Plasma lipids in A375 melanoma xenograft-bearing mice on a long-chain ketogenic diet versus control diet

Immunocompromised mice with tumours from A375, a BRAF-mutant human melanoma line, were fed either a control diet or a ketogenic diet based on long-chain triglycerides. The ketogenic diet had a fat to carbohydrate-plus-protein ratio of 8:1, which forces the body to run on fat and ketone bodies. Plasma lipid species were measured with a targeted panel.

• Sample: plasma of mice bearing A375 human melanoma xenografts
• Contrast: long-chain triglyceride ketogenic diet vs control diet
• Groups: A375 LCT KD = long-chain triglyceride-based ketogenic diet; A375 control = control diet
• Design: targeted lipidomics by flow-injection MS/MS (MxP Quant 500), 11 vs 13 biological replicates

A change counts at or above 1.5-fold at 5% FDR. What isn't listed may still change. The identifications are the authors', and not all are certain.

Of 364 compounds tested, 176 were higher and 22 lower in “A375 LCT KD” than in “A375 control”.

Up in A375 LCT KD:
TG 18:0_30:1: 11×; TG 18:0_32:0: 10×; TG 18:0_30:0: 9.1×; TG 18:0_32:1: 8.2×; TG 18:1_26:0: 7.5×; TG 18:2_28:0: 7.3×; TG 18:0_32:2: 7×; TG 16:0_28:1: 6.9×; TG 18:2_36:0: 6.7×; TG 14:0_34:0: 6.6×; TG 18:1_36:0: 6.3×; TG 18:1_28:1: 6×; TG 18:0_34:2: 5.7×; TG 16:0_32:0: 5.7×; TG 18:0_36:2: 5.5×; TG 18:3_30:0: 5.4×; TG 14:0_36:1: 5.4×.
TG 18:0_36:3: 5.2×; TG 18:2_30:0: 5.1×; TG 16:1_28:0: 5.1×; SM 18:1;O2/18:0: 4.9×; TG 18:3_36:1: 4.9×; TG 18:1_30:0: 4.7×; TG 18:0_36:4: 4.7×; TG 16:0_34:0: 4.7×; TG 17:1_36:4: 4.5×; TG 18:3_34:0: 4.3×; TG 14:0_35:1: 4×; TG 18:0_34:3: 3.9×; TG 18:2_36:1: 3.9×; TG 20:0_32:4: 3.7×; TG 14:0_34:1: 3.7×; TG 18:3_32:0: 3.7×; TG 20:4_36:4: 3.7×.
TG 17:1_38:6: 3.7×; TG 16:0_30:2: 3.6×; TG 17:1_36:5: 3.6×; TG 18:2_36:4: 3.5×; TG 18:2_34:0: 3.5×; TG 18:3_36:3: 3.5×; TG 16:0_36:6: 3.5×; Cer 18:1;O2/18:0: 3.4×; TG 18:2_30:1: 3.4×; TG 16:0_36:5: 3.4×; TG 14:0_32:2: 3.3×; TG 20:4_34:0: 3.3×; SM 18:1;O2/16:1;O: 3.3×; TG 18:3_34:2: 3.3×; TG 17:1_38:5: 3.2×; TG 20:4_30:0: 3.2×; TG 16:0_36:4: 3.1×.
TG 18:1_30:1: 3.1×; TG 20:4_36:5: 3.1×; TG 18:1_30:2: 3.1×; TG 18:1_31:0: 3.1×; TG 18:1_33:0: 3.1×; TG 18:2_32:0: 3.1×; TG 18:0_38:6: 3.1×; TG 18:2_34:4: 3×; TG 16:0_38:6: 3×; SM 18:1;O2/18:1: 2.9×; TG 14:0_36:4: 2.9×; TG 18:3_34:1: 2.9×; TG 18:2_38:6: 2.9×; TG 20:4_32:0: 2.9×; TG 18:2_36:3: 2.9×; TG 18:1_32:0: 2.9×; TG 18:0_36:5: 2.9×.
TG 18:1_32:3: 2.9×; TG 20:5_34:0: 2.8×; TG 17:0_32:1: 2.8×; TG 14:0_36:3: 2.8×; TG 18:2_36:5: 2.8×; TG 22:6_32:0: 2.8×; TG 20:5_36:3: 2.8×; TG 18:2_35:1: 2.8×; TG 18:2_33:0: 2.7×; TG 17:2_34:3: 2.7×; TG 18:2_34:2: 2.7×; TG 20:1_32:0: 2.6×; TG 14:0_34:2: 2.6×; TG 18:2_38:5: 2.6×; TG 16:0_40:8: 2.5×; TG 16:0_33:1: 2.5×; TG 16:0_35:1: 2.5×.
TG 18:3_36:2: 2.5×; TG 17:0_36:4: 2.5×; TG 18:2_32:2: 2.5×; TG 20:4_36:3: 2.5×; TG 16:0_32:3: 2.4×; TG 18:1_36:1: 2.4×; TG 18:2_34:3: 2.4×; TG 18:1_36:6: 2.4×; TG 18:1_36:4: 2.4×; TG 16:0_32:1: 2.4×; TG 17:0_36:3: 2.4×; TG 16:0_38:7: 2.4×; SM 18:1;O2/14:1;O: 2.4×; TG 20:5_34:2: 2.3×; TG 18:3_34:3: 2.3×; TG 20:1_34:0: 2.3×; TG 20:5_34:1: 2.3×.
TG 18:1_36:5: 2.3×; TG 17:0_34:2: 2.3×; PC O-32:2: 2.2×; TG 18:2_33:2: 2.2×; TG 18:2_35:3: 2.2×; TG 18:2_34:1: 2.2×; TG 20:4_34:2: 2.2×; PC 34:2: 2.2×; TG 17:1_34:3: 2.2×; TG 20:2_32:0: 2.1×; TG 16:0_40:6: 2.1×; TG 20:0_32:3: 2.1×; TG 20:3_36:5: 2.1×; TG 17:2_36:3: 2×; TG 16:0_38:1: 2×; HexCer 18:1;O2/18:0: 2×; TG 14:0_36:2: 2×.
TG 16:1_32:0: 2×; TG 16:0_34:1: 2×; TG 18:2_36:2: 2×; TG 18:0_38:7: 2×; TG 18:3_36:4: 2×; TG 22:4_32:0: 2×; TG 18:2_33:1: 2×; TG 18:2_35:2: 1.9×; PC O-36:5: 1.9×; TG 16:0_34:4: 1.9×; TG 16:0_40:7: 1.9×; TG 16:0_36:3: 1.9×; CE 18:2: 1.9×; PC O-34:3: 1.9×; PC O-30:2: 1.9×; TG 18:3_32:1: 1.9×; TG 18:2_38:4: 1.9×.
TG 18:1_33:3: 1.9×; TG 20:0_34:1: 1.9×; TG 16:0_38:5: 1.8×; PC 32:3: 1.8×; TG 18:3_38:5: 1.8×; TG 22:5_32:0: 1.8×; SM 18:1;O2/26:0: 1.8×; TG 14:0_38:5: 1.8×; SM 18:1;O2/16:0: 1.8×; TG 16:0_33:2: 1.8×; TG 17:1_36:3: 1.8×; DG 18:1_18:2: 1.8×; LPC 18:2: 1.8×; TG 20:4_34:1: 1.8×; TG 18:1_36:3: 1.7×; SM 18:1;O2/16:1: 1.7×; LPC 28:1: 1.7×.
HexCer 18:1;O2/18:1: 1.7×; TG 16:1_36:5: 1.7×; TG 17:0_34:1: 1.7×; TG 14:0_35:2: 1.7×; PC O-34:2: 1.7×; TG 18:1_38:7: 1.6×; TG 18:1_34:4: 1.6×; TG 22:6_34:1: 1.6×; Hex2Cer 18:1;O2/18:0: 1.6×; TG 20:1_30:1: 1.6×; TG 17:2_34:2: 1.6×; SM 18:1;O2/24:1;O: 1.6×; PC O-36:0: 1.6×; TG 18:1_38:6: 1.6×; PC 38:4: 1.6×; TG 18:1_38:5: 1.6×; PC 40:6: 1.6×.
PC O-40:1: 1.5×; PC 28:1: 1.5×; PC 36:2: 1.5×; TG 22:6_34:2: 1.5×; PC 36:4: 1.5×; Hex3Cer 18:1;O2/18:0: 1.5×.

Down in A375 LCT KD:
CE 16:1: 3×; LPC 16:1: 2.5×; HexCer 18:1;O2/24:1: 2.5×; TG 20:3_32:1: 2.4×; TG 16:1_38:4: 2.3×; TG 16:1_38:3: 2.1×; TG 20:3_34:3: 2×; TG 20:3_34:1: 1.9×; PC O-42:0: 1.9×; Cer 18:1;O2/24:1: 1.9×; HexCer 18:1;O2/22:0: 1.8×; TG 20:3_32:2: 1.8×; PC 32:1: 1.8×; Cer 18:2;O2/24:1: 1.8×; HexCer 18:1;O2/16:0: 1.7×; HexCer 18:1;O2/23:0: 1.7×; TG 16:1_34:1: 1.7×; TG 16:1_34:2: 1.7×; TG 20:3_34:2: 1.6×; LPC 20:3: 1.6×; SM 18:1;O2/24:1: 1.6×; TG 16:1_36:2: 1.5×.

Many saturated and stearate-containing triglycerides, such as TG 18:0_30:1 and TG 18:0_32:0, rise on the ketogenic diet. Several palmitoleate-containing species, including CE 16:1, LPC 16:1 and TG 16:1_34:1, fall, although TG 16:1_28:0 rises. This fits the reduced de novo lipogenesis and fatty acid desaturation expected when carbohydrate intake is very low. The same shift appears in mice carrying the other melanoma lines, so it reflects the diet more than the tumour.